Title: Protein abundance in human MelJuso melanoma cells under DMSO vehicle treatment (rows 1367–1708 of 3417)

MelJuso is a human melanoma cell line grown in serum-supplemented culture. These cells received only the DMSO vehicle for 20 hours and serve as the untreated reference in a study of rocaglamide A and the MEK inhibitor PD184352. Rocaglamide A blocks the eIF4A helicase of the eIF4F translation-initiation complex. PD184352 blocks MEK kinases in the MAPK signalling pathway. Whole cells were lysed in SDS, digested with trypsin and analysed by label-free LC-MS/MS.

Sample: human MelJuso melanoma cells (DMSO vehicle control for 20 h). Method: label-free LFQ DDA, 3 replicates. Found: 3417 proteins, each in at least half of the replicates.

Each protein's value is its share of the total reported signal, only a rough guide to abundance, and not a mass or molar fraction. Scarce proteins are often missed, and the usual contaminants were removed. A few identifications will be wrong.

  ARHGAP18 – Rho GTPase-activating protein 18 | 78 ppm
  TSFM – Elongation factor Ts, mitochondrial | 78 ppm
  RRM2 – Ribonucleoside-diphosphate reductase subunit M2 | 78 ppm, seen in 2 of 3
  ARPC5 – Actin-related protein 2/3 complex subunit 5 | 78 ppm
  GDA – Guanine deaminase | 77 ppm
  EXOSC6 – Exosome complex component MTR3 | 77 ppm
  CRYZ – Quinone oxidoreductase | 77 ppm
  DRG1 – Developmentally-regulated GTP-binding protein 1 | 77 ppm
  HGS – Hepatocyte growth factor-regulated tyrosine kinase substrate | 77 ppm
  POLDIP2 – Polymerase delta-interacting protein 2 | 77 ppm
  NCOA5 – Nuclear receptor coactivator 5 | 77 ppm
  RRM1 – Ribonucleoside-diphosphate reductase large subunit | 77 ppm
  RAD50 – DNA repair protein RAD50 | 77 ppm
  CDK6 – Cyclin-dependent kinase 6 | 76 ppm
  FKBP2 – Peptidyl-prolyl cis-trans isomerase FKBP2 | 76 ppm
  ACY1 – Aminoacylase-1 | 76 ppm
  FAM3C – Protein FAM3C | 76 ppm
  PPFIBP1 – Liprin-beta-1 | 76 ppm
  SMARCE1 – SWI/SNF-related matrix-associated actin-dependent regulator of chromatin subfamily E member 1 | 76 ppm
  BPNT1 – 3'(2'),5'-bisphosphate nucleotidase 1 | 76 ppm
  NAPA – Alpha-soluble NSF attachment protein | 76 ppm
  STT3B – Dolichyl-diphosphooligosaccharide--protein glycosyltransferase subunit STT3B | 76 ppm
  VAMP3 – Vesicle-associated membrane protein 3 | 76 ppm
  PIR – Pirin | 76 ppm
  COPS6 – COP9 signalosome complex subunit 6 | 76 ppm
  FTH1 – Ferritin heavy chain | 75 ppm
  PDE12 – 2',5'-phosphodiesterase 12 | 75 ppm
  MYDGF – Myeloid-derived growth factor | 75 ppm
  POLR2H – DNA-directed RNA polymerases I, II, and III subunit RPABC3 | 75 ppm
  UGDH – UDP-glucose 6-dehydrogenase | 75 ppm
  VPS29 – Vacuolar protein sorting-associated protein 29 | 75 ppm
  CCDC124 – Coiled-coil domain-containing protein 124 | 75 ppm
  ADNP – Activity-dependent neuroprotector homeobox protein | 75 ppm
  PPME1 – Protein phosphatase methylesterase 1 | 75 ppm
  ACADM – Medium-chain specific acyl-CoA dehydrogenase, mitochondrial | 75 ppm
  PDLIM4 – PDZ and LIM domain protein 4 | 75 ppm
  GRWD1 – Glutamate-rich WD repeat-containing protein 1 | 75 ppm
  BCAT2 – Branched-chain-amino-acid aminotransferase, mitochondrial | 75 ppm
  PPP5C – Serine/threonine-protein phosphatase 5 | 74 ppm
  POLR2A – DNA-directed RNA polymerase II subunit RPB1 | 74 ppm
  CNOT1 – CCR4-NOT transcription complex subunit 1 | 74 ppm
  NXF1 – Nuclear RNA export factor 1 | 74 ppm
  SCO1 – Protein SCO1 homolog, mitochondrial | 74 ppm
  NUCB1 – Nucleobindin-1 | 74 ppm
  PRRC2A – Protein PRRC2A | 73 ppm
  FLOT1 – Flotillin-1 | 73 ppm
  GPS1 – COP9 signalosome complex subunit 1 | 73 ppm
  CPT2 – Carnitine O-palmitoyltransferase 2, mitochondrial | 73 ppm
  COX5B – Cytochrome c oxidase subunit 5B, mitochondrial | 73 ppm
  MRE11 – Double-strand break repair protein MRE11 | 73 ppm
  SLC25A22 – Mitochondrial glutamate carrier 1 | 73 ppm
  UBE2D3/UBE2D2 – Ubiquitin-conjugating enzyme E2 D3 | 73 ppm
  PLRG1 – Pleiotropic regulator 1 | 73 ppm
  S100A10 – Protein S100-A10 | 73 ppm
  PDLIM5 – PDZ and LIM domain protein 5 | 73 ppm
  DNAJB11 – DnaJ homolog subfamily B member 11 | 73 ppm
  TRMT112 – Multifunctional methyltransferase subunit TRM112-like protein | 73 ppm
  RRP1B – Ribosomal RNA processing protein 1 homolog B | 73 ppm
  ATP5ME – ATP synthase F(0) complex subunit e, mitochondrial | 73 ppm
  SSR4 – Translocon-associated protein subunit delta | 73 ppm
  GOLT1B – Vesicle transport protein GOT1B | 72 ppm
  MRPS7 – Small ribosomal subunit protein uS7m | 72 ppm
  NNMT – Nicotinamide N-methyltransferase | 72 ppm
  H3BN98 – 40S ribosomal protein S15a | 72 ppm
  HSPBP1 – Hsp70-binding protein 1 | 72 ppm
  TXLNA – Alpha-taxilin | 72 ppm
  UBE2V1 – Ubiquitin-conjugating enzyme E2 variant 1 | 72 ppm
  DDX50 – ATP-dependent RNA helicase DDX50 | 72 ppm
  PLGRKT – Plasminogen receptor (KT) | 72 ppm
  SCARB2 – Lysosome membrane protein 2 | 71 ppm
  NT5DC3 – 5'-nucleotidase domain-containing protein 3 | 71 ppm
  PAPSS1 – Bifunctional 3'-phosphoadenosine 5'-phosphosulfate synthase 1 | 71 ppm
  RTN1 – Reticulon-1 | 71 ppm
  EPHX1 – Epoxide hydrolase 1 | 71 ppm
  TXNDC17 – Thioredoxin domain-containing protein 17 | 71 ppm
  ZC3H14 – Zinc finger CCCH domain-containing protein 14 | 71 ppm
  LSM4 – U6 snRNA-associated Sm-like protein LSm4 | 71 ppm
  NCLN – BOS complex subunit NCLN | 71 ppm
  AK4 – Adenylate kinase 4, mitochondrial | 71 ppm
  RER1 – Protein RER1 | 71 ppm
  IK – Protein Red | 71 ppm
  NCAPH – Condensin complex subunit 2 | 71 ppm
  MCCC2 – Methylcrotonoyl-CoA carboxylase beta chain, mitochondrial | 71 ppm
  TMX3 – Protein disulfide-isomerase TMX3 | 71 ppm
  MRPL37 – Large ribosomal subunit protein mL37 | 71 ppm
  ACP1 – Low molecular weight phosphotyrosine protein phosphatase | 71 ppm
  NES – Nestin | 71 ppm
  PPP1CC – Serine/threonine-protein phosphatase PP1-gamma catalytic subunit | 71 ppm
  RTN3 – Reticulon-3 | 70 ppm
  VTA1 – Vacuolar protein sorting-associated protein VTA1 homolog | 70 ppm
  MT-ATP6 – ATP synthase F(0) complex subunit a | 70 ppm
  PARN – Poly(A)-specific ribonuclease PARN | 70 ppm
  TMED2 – Transmembrane emp24 domain-containing protein 2 | 70 ppm
  CPSF7 – Cleavage and polyadenylation specificity factor subunit 7 | 70 ppm
  CLPX – ATP-dependent clpX-like chaperone, mitochondrial | 70 ppm
  LAS1L – Ribosomal biogenesis protein LAS1L | 70 ppm
  PTCD3 – Small ribosomal subunit protein mS39 | 70 ppm
  PAK2 – Serine/threonine-protein kinase PAK 2 | 70 ppm
  COMT – Catechol O-methyltransferase | 70 ppm
  CSTF3 – Cleavage stimulation factor subunit 3 | 70 ppm
  VPS26A – Vacuolar protein sorting-associated protein 26A | 69 ppm
  SLC16A1 – Monocarboxylate transporter 1 | 69 ppm
  TOMM5 – Mitochondrial import receptor subunit TOM5 homolog | 69 ppm
  ARL1 – ADP-ribosylation factor-like protein 1 | 69 ppm
  RFC3 – Replication factor C subunit 3 | 69 ppm
  NQO1 – NAD(P)H dehydrogenase [quinone] 1 | 69 ppm
  UQCRH – Cytochrome b-c1 complex subunit 6, mitochondrial | 69 ppm
  TRA2A – Transformer-2 protein homolog alpha | 69 ppm
  POLR2E – DNA-directed RNA polymerases I, II, and III subunit RPABC1 | 69 ppm
  MMS19 – MMS19 nucleotide excision repair protein homolog | 68 ppm
  DNAJC11 – DnaJ homolog subfamily C member 11 | 68 ppm
  UTP15 – U3 small nucleolar RNA-associated protein 15 homolog | 68 ppm
  NCSTN – Nicastrin | 68 ppm
  SF3B6 – Splicing factor 3B subunit 6 | 68 ppm
  USP11 – Ubiquitin carboxyl-terminal hydrolase 11 | 68 ppm
  SOAT1 – Sterol O-acyltransferase 1 | 68 ppm
  SCFD1 – Sec1 family domain-containing protein 1 | 68 ppm
  PCYOX1 – Prenylcysteine oxidase 1 | 68 ppm
  RAB34 – Ras-related protein Rab-34 | 68 ppm
  SP100 – Nuclear autoantigen Sp-100 | 67 ppm
  RFC4 – Replication factor C subunit 4 | 67 ppm
  PTPA – Serine/threonine-protein phosphatase 2A activator | 67 ppm
  MRPS22 – Small ribosomal subunit protein mS22 | 67 ppm
  UTP18 – U3 small nucleolar RNA-associated protein 18 homolog | 67 ppm
  VRK1 – Serine/threonine-protein kinase VRK1 | 67 ppm
  KPNA3 – Importin subunit alpha-4 | 67 ppm
  NAE1 – NEDD8-activating enzyme E1 regulatory subunit | 67 ppm
  M6PR – Cation-dependent mannose-6-phosphate receptor | 67 ppm
  UFD1 – Ubiquitin recognition factor in ER-associated degradation protein 1 | 67 ppm
  SUB1 – Activated RNA polymerase II transcriptional coactivator p15 | 67 ppm
  HLA-B – HLA class I histocompatibility antigen, B alpha chain | 67 ppm
  CRIP2 – Cysteine-rich protein 2 | 67 ppm
  ATAD1 – Outer mitochondrial transmembrane helix translocase | 67 ppm
  FAM162A – Protein FAM162A | 67 ppm
  NUDT5 – ADP-sugar pyrophosphatase | 67 ppm
  HEXIM1 – Protein HEXIM1 | 66 ppm
  LYPLA1 – Acyl-protein thioesterase 1 | 66 ppm
  ALCAM – CD166 antigen | 66 ppm
  NDUFS5 – NADH dehydrogenase [ubiquinone] iron-sulfur protein 5 | 66 ppm
  SCCPDH – Saccharopine dehydrogenase-like oxidoreductase | 66 ppm
  ANXA7 – Annexin A7 | 66 ppm
  KDSR – 3-ketodihydrosphingosine reductase | 66 ppm
  EXOSC7 – Exosome complex component RRP42 | 66 ppm
  ATXN10 – Ataxin-10 | 66 ppm
  SNX5 – Sorting nexin-5 | 65 ppm
  FIP1L1 – Pre-mRNA 3'-end-processing factor FIP1 | 65 ppm
  GATD3 – Glutamine amidotransferase-like class 1 domain-containing protein 3, mitochondrial | 65 ppm
  TTC1 – Tetratricopeptide repeat protein 1 | 65 ppm
  OSTF1 – Osteoclast-stimulating factor 1 | 65 ppm
  H0YC42 – Tumor protein D52 | 65 ppm
  PPP1R14B – Protein phosphatase 1 regulatory subunit 14B | 65 ppm
  NIBAN1 – Protein Niban 1 | 64 ppm
  KRR1 – KRR1 small subunit processome component homolog | 64 ppm
  RFC5 – Replication factor C subunit 5 | 64 ppm
  SNX1 – Sorting nexin-1 | 64 ppm
  PGRMC2 – Membrane-associated progesterone receptor component 2 | 64 ppm
  VAPB – Vesicle-associated membrane protein-associated protein B/C | 64 ppm
  MRPL4 – Large ribosomal subunit protein uL4m | 64 ppm
  HMGA2 – High mobility group protein HMGI-C | 64 ppm
  BPNT2 – Golgi-resident adenosine 3',5'-bisphosphate 3'-phosphatase | 64 ppm
  ELOC – Elongin-C | 63 ppm
  UBLCP1 – Ubiquitin-like domain-containing CTD phosphatase 1 | 63 ppm
  ACADSB – Short/branched chain specific acyl-CoA dehydrogenase, mitochondrial | 63 ppm
  CIRBP – Cold-inducible RNA-binding protein | 63 ppm
  PMM2 – Phosphomannomutase 2 | 63 ppm
  GAPVD1 – GTPase-activating protein and VPS9 domain-containing protein 1 | 63 ppm
  USP32 – Ubiquitin carboxyl-terminal hydrolase 32 | 63 ppm
  KRT8 – Keratin, type II cytoskeletal 8 | 63 ppm
  PTPN11 – Tyrosine-protein phosphatase non-receptor type 11 | 63 ppm
  SAP18 – Histone deacetylase complex subunit SAP18 | 63 ppm
  RPS6KA3 – Ribosomal protein S6 kinase alpha-3 | 63 ppm
  CUL4A – Cullin-4A | 62 ppm
  ARL6IP5 – PRA1 family protein 3 | 62 ppm
  KLC1 – Kinesin light chain 1 | 62 ppm
  TBCE – Tubulin-specific chaperone E | 62 ppm
  NDUFB4 – NADH dehydrogenase [ubiquinone] 1 beta subcomplex subunit 4 | 62 ppm
  TNPO3 – Transportin-3 | 62 ppm
  WDR82 – WD repeat-containing protein 82 | 62 ppm
  EXOSC2 – Exosome complex component RRP4 | 62 ppm
  SGPL1 – Sphingosine-1-phosphate lyase 1 | 62 ppm
  TYMS – Thymidylate synthase | 62 ppm
  BAG3 – BAG family molecular chaperone regulator 3 | 62 ppm
  KRI1 – Protein KRI1 homolog | 62 ppm
  UQCRQ – Cytochrome b-c1 complex subunit 8 | 61 ppm
  CELF1 – CUGBP Elav-like family member 1 | 61 ppm
  IGF2BP2 – Insulin-like growth factor 2 mRNA-binding protein 2 | 61 ppm
  HDHD5 – Haloacid dehalogenase-like hydrolase domain-containing 5 | 61 ppm
  LGALS3BP – Galectin-3-binding protein | 61 ppm
  CDK12 – Cyclin-dependent kinase 12 | 61 ppm
  MRPS34 – Small ribosomal subunit protein mS34 | 61 ppm
  FABP5 – Fatty acid-binding protein 5 | 61 ppm
  EIF4E – Eukaryotic translation initiation factor 4E | 61 ppm
  LAMP2 – Lysosome-associated membrane glycoprotein 2 | 61 ppm
  MOCOS – Molybdenum cofactor sulfurase | 61 ppm
  EEF1E1 – Eukaryotic translation elongation factor 1 epsilon-1 | 61 ppm
  MRPL19 – Large ribosomal subunit protein bL19m | 61 ppm
  ACAD9 – Complex I assembly factor ACAD9, mitochondrial | 61 ppm
  NSA2 – Ribosome biogenesis protein NSA2 homolog | 61 ppm
  FKBP8 – Peptidyl-prolyl cis-trans isomerase FKBP8 | 61 ppm
  APEH – Acylamino-acid-releasing enzyme | 61 ppm
  POLA1 – DNA polymerase alpha catalytic subunit | 61 ppm
  CDH2 – Cadherin-2 | 60 ppm
  REEP5 – Receptor expression-enhancing protein 5 | 60 ppm
  L1CAM – Neural cell adhesion molecule L1 | 60 ppm
  AKR7A2 – Aflatoxin B1 aldehyde reductase member 2 | 60 ppm
  COX7A2 – Cytochrome c oxidase subunit 7A2, mitochondrial | 60 ppm
  CTNNBL1 – Beta-catenin-like protein 1 | 60 ppm
  SEC11A – Signal peptidase complex catalytic subunit SEC11A | 60 ppm
  OGA – Protein O-GlcNAcase | 60 ppm
  SRRM1 – Serine/arginine repetitive matrix protein 1 | 60 ppm
  RRP15 – RRP15-like protein | 60 ppm
  RBM12B – RNA-binding protein 12B | 60 ppm
  RPL36A/RPL36AL – Large ribosomal subunit protein eL42 | 60 ppm
  TSG101 – Tumor susceptibility gene 101 protein | 60 ppm
  CEP152 – Centrosomal protein of 152 kDa | 60 ppm
  CROCC – Rootletin | 60 ppm
  ENAH – Protein enabled homolog | 60 ppm
  SEC24C – Protein transport protein Sec24C | 59 ppm
  DNAJA3 – DnaJ homolog subfamily A member 3, mitochondrial | 59 ppm
  TRIP6 – Thyroid receptor-interacting protein 6 | 59 ppm
  BLVRA – Biliverdin reductase A | 59 ppm
  SNRPG/SNRPGP15 – Small nuclear ribonucleoprotein G | 59 ppm
  WDR75 – WD repeat-containing protein 75 | 59 ppm
  THAP12 – 52 kDa repressor of the inhibitor of the protein kinase | 59 ppm
  EXOSC3 – Exosome complex component RRP40 | 59 ppm
  RPA3 – Replication protein A 14 kDa subunit | 59 ppm
  CPD – Carboxypeptidase D | 58 ppm
  PFKM – ATP-dependent 6-phosphofructokinase, muscle type | 58 ppm
  NDUFB11 – NADH dehydrogenase [ubiquinone] 1 beta subcomplex subunit 11, mitochondrial | 58 ppm
  GPX1 – Glutathione peroxidase 1 | 58 ppm
  TKFC – Triokinase/FMN cyclase | 58 ppm
  MIX23 – Protein MIX23 | 58 ppm
  WDR74 – WD repeat-containing protein 74 | 58 ppm
  CD9 – CD9 antigen | 58 ppm
  GYS1 – Glycogen [starch] synthase, muscle | 58 ppm
  BTF3L4 – Transcription factor BTF3 homolog 4 | 58 ppm
  MTX1 – Metaxin-1 | 58 ppm
  PNO1 – RNA-binding protein PNO1 | 57 ppm
  SLC30A7 – Zinc transporter 7 | 57 ppm
  DPY30 – Protein dpy-30 homolog | 57 ppm
  ARID1A – AT-rich interactive domain-containing protein 1A | 57 ppm
  MYO1B – Unconventional myosin-Ib | 57 ppm
  TMA7/TMA7B – Translation machinery-associated protein 7 | 57 ppm
  DNAJC8 – DnaJ homolog subfamily C member 8 | 57 ppm
  PFDN6 – Prefoldin subunit 6 | 57 ppm
  STX4 – Syntaxin-4 | 57 ppm
  CTBP2 – C-terminal-binding protein 2 | 57 ppm
  RHOT2 – Mitochondrial Rho GTPase 2 | 56 ppm
  ZPR1 – Zinc finger protein ZPR1 | 56 ppm
  GGCT – Gamma-glutamylcyclotransferase | 56 ppm
  BRD4 – Bromodomain-containing protein 4 | 56 ppm
  NOB1 – RNA-binding protein NOB1 | 56 ppm
  NCKAP1 – Nck-associated protein 1 | 56 ppm
  UGP2 – UTP--glucose-1-phosphate uridylyltransferase | 56 ppm
  PTRH2 – Peptidyl-tRNA hydrolase 2, mitochondrial | 56 ppm
  PHF5A – PHD finger-like domain-containing protein 5A | 56 ppm
  SEC23IP – SEC23-interacting protein | 56 ppm
  PIN1 – Peptidyl-prolyl cis-trans isomerase NIMA-interacting 1 | 56 ppm
  ADK – Adenosine kinase | 55 ppm
  ATP5MJ – ATP synthase F(0) complex subunit j, mitochondrial | 55 ppm
  RAP2C/RAP2A – Ras-related protein Rap-2c | 55 ppm
  RANBP3 – Ran-binding protein 3 | 55 ppm
  DPM3 – Dolichol-phosphate mannosyltransferase subunit 3 | 55 ppm
  DHX36 – ATP-dependent DNA/RNA helicase DHX36 | 55 ppm
  USP9X – Ubiquitin carboxyl-terminal hydrolase 9X | 55 ppm
  NUP62 – Nuclear pore glycoprotein p62 | 55 ppm
  NAA50 – N-alpha-acetyltransferase 50 | 55 ppm
  CD151 – CD151 antigen | 55 ppm
  CUL1 – Cullin-1 | 55 ppm
  DENR – Density-regulated protein | 55 ppm
  MELTF – Melanotransferrin | 55 ppm
  BAG6 – Large proline-rich protein BAG6 | 55 ppm
  CPSF1 – Cleavage and polyadenylation specificity factor subunit 1 | 54 ppm
  VPS4B – Vacuolar protein sorting-associated protein 4B | 54 ppm
  CNN2 – Calponin-2 | 54 ppm
  WDR77 – Methylosome protein WDR77 | 54 ppm
  COPG2 – Coatomer subunit gamma-2 | 54 ppm
  NUDCD1 – NudC domain-containing protein 1 | 54 ppm
  NUP153 – Nuclear pore complex protein Nup153 | 54 ppm
  MBOAT7 – Membrane-bound acylglycerophosphatidylinositol O-acyltransferase MBOAT7 | 54 ppm
  MYADM – Myeloid-associated differentiation marker | 54 ppm
  NUFIP2 – FMR1-interacting protein NUFIP2 | 54 ppm
  PFDN4 – Prefoldin subunit 4 | 54 ppm
  TBCB – Tubulin-folding cofactor B | 54 ppm
  PURB – Transcriptional regulator protein Pur-beta | 54 ppm
  CRNKL1 – Crooked neck-like protein 1 | 54 ppm
  NUP85 – Nuclear pore complex protein Nup85 | 54 ppm
  TJP1 – Tight junction protein 1 | 53 ppm
  MRPL44 – Large ribosomal subunit protein mL44 | 53 ppm
  HINT2 – Adenosine 5'-monophosphoramidase HINT2 | 53 ppm
  NOL9 – Polynucleotide 5'-hydroxyl-kinase NOL9 | 53 ppm
  METAP1 – Methionine aminopeptidase 1 | 53 ppm
  PDCD5 – Programmed cell death protein 5 | 52 ppm
  NUP107 – Nuclear pore complex protein Nup107 | 52 ppm
  CLPP – ATP-dependent Clp protease proteolytic subunit, mitochondrial | 52 ppm
  PAFAH1B3 – Platelet-activating factor acetylhydrolase IB subunit alpha1 | 52 ppm
  ZW10 – Centromere/kinetochore protein zw10 homolog | 52 ppm
  MAK16 – Protein MAK16 homolog | 52 ppm
  SMNDC1 – Survival of motor neuron-related-splicing factor 30 | 52 ppm
  CHMP5 – Charged multivesicular body protein 5 | 52 ppm
  CSTB – Cystatin-B | 52 ppm
  EXOSC9 – Exosome complex component RRP45 | 52 ppm
  COX6B1 – Cytochrome c oxidase subunit 6B1 | 52 ppm
  RPL39P5/RPL39 – Putative ribosomal protein eL39-like 5 | 52 ppm
  ZC3HAV1 – Zinc finger CCCH-type antiviral protein 1 | 52 ppm
  SLC26A2 – Sulfate transporter | 52 ppm
  RDH11 – Retinol dehydrogenase 11 | 52 ppm
  YKT6 – Synaptobrevin homolog YKT6 | 52 ppm
  RFC2 – Replication factor C subunit 2 | 51 ppm
  ASCC2 – Activating signal cointegrator 1 complex subunit 2 | 51 ppm
  UTP4 – U3 small nucleolar RNA-associated protein 4 homolog | 51 ppm
  IDH3G – Isocitrate dehydrogenase [NAD] subunit gamma, mitochondrial | 51 ppm
  MRPS9 – Small ribosomal subunit protein uS9m | 51 ppm
  TBRG4 – FAST kinase domain-containing protein 4 | 51 ppm
  TFB2M – Dimethyladenosine transferase 2, mitochondrial | 51 ppm
  SORBS2 – Sorbin and SH3 domain-containing protein 2 | 51 ppm
  RELA – Transcription factor p65 | 51 ppm
  ARF5 – ADP-ribosylation factor 5 | 51 ppm
  EDF1 – Endothelial differentiation-related factor 1 | 51 ppm
  UBXN7 – UBX domain-containing protein 7 | 51 ppm
  RBM42 – RNA-binding protein 42 | 51 ppm
  NOP53 – Ribosome biogenesis protein NOP53 | 51 ppm
  NUP88 – Nuclear pore complex protein Nup88 | 51 ppm
  RHEB – GTP-binding protein Rheb | 51 ppm
  TES – Testin | 50 ppm
  SGTA – Small glutamine-rich tetratricopeptide repeat-containing protein alpha | 50 ppm
  RRP1 – Ribosomal RNA processing protein 1 homolog A | 50 ppm
  SMARCC2 – SWI/SNF complex subunit SMARCC2 | 50 ppm
  FAF1 – FAS-associated factor 1 | 50 ppm
  NPTN – Neuroplastin | 50 ppm
  ZNF622 – Cytoplasmic 60S subunit biogenesis factor ZNF622 | 50 ppm
  OCIAD1 – OCIA domain-containing protein 1 | 50 ppm
  RAB18 – Ras-related protein Rab-18 | 50 ppm
  NGDN – Neuroguidin | 50 ppm
  HNRNPH2 – Heterogeneous nuclear ribonucleoprotein H2 | 50 ppm
  RMDN1 – Regulator of microtubule dynamics protein 1 | 50 ppm
  MTHFD1L – Monofunctional C1-tetrahydrofolate synthase, mitochondrial | 50 ppm
  PAIP1 – Polyadenylate-binding protein-interacting protein 1 | 49 ppm
  AKR1C2 – Aldo-keto reductase family 1 member C2 | 49 ppm
  CDK2 – Cyclin-dependent kinase 2 | 49 ppm
  IMP3 – U3 small nucleolar ribonucleoprotein protein IMP3 | 49 ppm
  QKI – KH domain-containing RNA-binding protein QKI | 49 ppm